# Mus musculus Zdhhc18 (Palmitoyltransferase ZDHHC18)

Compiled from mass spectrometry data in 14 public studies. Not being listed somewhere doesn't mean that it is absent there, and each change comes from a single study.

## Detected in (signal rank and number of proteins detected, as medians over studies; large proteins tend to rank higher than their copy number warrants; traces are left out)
  γδT17 cells — #740 of 6100 (1 study)
  induced regulatory T cells — #2000 of 3800 (1 study)
  CD8 T cells — #4600 of 6700 (3 studies, 2200 to 4700)
  T cells — #5200 of 7400 (1 study)

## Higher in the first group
  Compound 27 Elovl1 inhibitor (7 days) vs vehicle, in membrane fraction of bone marrow cells from INR leukemic mice co-cultured with bone marrow endothelial cells: 1.9-fold (n=3)
  CRM12 C. rodentium-attached cells (6 dpi) vs uninfected, in EpCAM+ colonic epithelial cells sorted from distal colon of C57BL/6 mice: 1.6-fold (n=3)

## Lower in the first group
  LPS and IL-4 (24 h) vs naive, in CD19+ B cells sorted from lymph nodes of adult C57BL/6 mice: 2.8-fold (n=3)
  anti-CD40 + IL-4 (40 h) vs naive, in B cells purified from lymph nodes of adult C57BL/6 mice: 10-fold (n=3)
  anti-IgM + anti-CD40 (40 h) vs naive, in B cells purified from lymph nodes of adult C57BL/6 mice: 2.6-fold (n=3)
  anti-IgM + anti-CD40 + IL-4 (40 h) vs naive, in B cells purified from lymph nodes of adult C57BL/6 mice: 4.6-fold (n=3)
  200 nM halofuginone (5 h) vs untreated, in eIF2α S/S cells, in mouse embryonic fibroblasts with wild-type eIF2α (S/S): 1.7-fold (n=2)

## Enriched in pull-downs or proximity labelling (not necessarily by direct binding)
  CD5-OST pull-down vs wild-type control pull-down, anti-CD3 and anti-CD4 stimulation for 30 s, in Strep-Tactin pull-downs from short-term expanded primary CD4+ T cells of mice: quantified only in CD5 30 s (n=3)
  CD5-OST pull-down vs wild-type control pull-down, pervanadate for 300 s, in Strep-Tactin pull-downs from short-term expanded primary CD4+ T cells of mice: 20-fold (n=3)

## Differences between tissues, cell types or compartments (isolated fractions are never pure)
  TIS vs parental cell lysate, in Mus musculus T-cell blasts: quantified only in CD8 TIS (n=3)
  exosomes vs parental cell lysate, in Mus musculus T-cell blasts: quantified only in CD8 exosomes (n=3)

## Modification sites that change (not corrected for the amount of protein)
  S19 phosphorylation (Q5Y5T2): TrkC D240A;D242A knock-in vs wild type, in cortex of 4-6 week-old mice: 1.4-fold higher (n=4)
  S53 phosphorylation (Q5Y5T2): HBSS starvation (1 h) vs fed DMEM, in ULK1-re-expressing cells, in ULK1/ULK2 double knockout mouse embryonic fibroblasts: 2.1-fold higher (n=5)